== SHMT2 (Serine hydroxymethyltransferase), Chlorocebus sabaeus ==

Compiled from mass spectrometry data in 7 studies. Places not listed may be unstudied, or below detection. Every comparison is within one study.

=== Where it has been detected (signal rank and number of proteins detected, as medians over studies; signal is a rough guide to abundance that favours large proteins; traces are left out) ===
- COS-7 cells	no. 320 of 7900 (1 study)
- Vero E6 cells (Chlorocebus sabaeus with Severe acute respiratory syndrome coronavirus 2)	no. 400 of 2900 (6 studies, 260 to 1300)
- Vero E6 cells	no. 1200 of 5100 (2 studies, 860 to 1500)